== Rattus norvegicus Mapk12, Mitogen-activated protein kinase 12 ==

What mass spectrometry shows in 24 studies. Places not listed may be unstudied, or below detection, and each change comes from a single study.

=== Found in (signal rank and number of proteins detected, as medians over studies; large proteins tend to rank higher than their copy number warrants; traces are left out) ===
• tibialis anterior muscle | rank 310 of 640 (1 study)
• muscle | rank 550 of 1400 (1 study)
• skeletal muscle | rank 990 of 2600 (2 studies, 640 to 1300)
• trigeminal ganglion | rank 1400 of 4800 (1 study)
• plantaris muscle | rank 690 of 1100 (1 study)
• PC12 cells | rank 1500 of 3600 (3 studies, 620 to 1800)
• glomerulus | rank 2100 of 6200 (1 study)
• cultured neuronal cells | rank 2400 of 6300 (1 study)
• spinal cord | rank 2400 of 6200 (3 studies, 1100 to 2700)
• heart left ventricle | rank 1700 of 2800 (1 study)
• right atrium | rank 2700 of 5700 (1 study)
• left atrium | rank 2700 of 5600 (1 study)
• right ventricle | rank 2700 of 5300 (1 study)
• left ventricle | rank 2800 of 5400 (1 study)
• heart | rank 2800 of 4600 (5 studies, 1600 to 3800)
• lung | rank 3100 of 5100 (3 studies, 1500 to 3300)
• kidney tubules | rank 3700 of 5900 (1 study)
• neurointermediate lobe of pituitary | rank 3900 of 6800 (1 study)
• primitive heart tube | rank 4400 of 7100 (1 study)
• heart primordium | rank 5000 of 7200 (1 study)

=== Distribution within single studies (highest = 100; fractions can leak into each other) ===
• skeletal muscle 100, lung 22
• skeletal muscle 100, lung 27

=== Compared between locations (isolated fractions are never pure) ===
• tubules vs glomeruli, after ex vivo perifusion — Rattus norvegicus — 4.5x lower (n=3)
• skeletal muscle vs liver, both fresh frozen — Rattus norvegicus — quantified only in muscle frozen (n=4)
• skeletal muscle vs heart — Rattus norvegicus — 10x higher (n=8, technical repeats)